Homo sapiens BCAR2 – Transcriptional-regulating factor 1

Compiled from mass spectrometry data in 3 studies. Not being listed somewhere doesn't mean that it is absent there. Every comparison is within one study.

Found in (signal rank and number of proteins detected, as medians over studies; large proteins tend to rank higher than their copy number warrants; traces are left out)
BT-20 cells	#5000 of 8100 (1 study)

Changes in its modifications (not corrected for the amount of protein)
K1074 acetylation (Q05GC8): MS-275 (3 µM, 24 h) vs untreated — human HAP1 cells — 1.3-fold lower (n=3)
K509 acetylation (Q05GC8): HDAC3 knockout with catalytically inactive HDAC3 vs wild type — human HAP1 cells — 1.5-fold higher (n=3)
K511 acetylation (Q05GC8): HDAC3 knockout with catalytically inactive HDAC3 vs wild type — human HAP1 cells — 1.3-fold higher (n=3)
K519 acetylation (Q05GC8): MS-275 (3 µM, 24 h) vs untreated — human HAP1 cells — 1.4-fold lower (n=3)
K666 acetylation (Q05GC8): MS-275 (3 µM, 24 h) vs untreated — human HAP1 cells — 1.4-fold lower (n=3)
S778 phosphorylation (Q05GC8): cisplatin for 24 h vs untreated, V5 control cells — human OVCAR5 ovarian cancer cells — 2.3-fold higher (n=4)
T787 phosphorylation (Q05GC8): cisplatin for 24 h vs untreated, V5 control cells — human OVCAR5 ovarian cancer cells — 1.7-fold higher (n=4)
T787 phosphorylation (Q05GC8): cisplatin for 24 h vs untreated, V5-CT45 cells — human OVCAR5 ovarian cancer cells — 2-fold higher (n=4)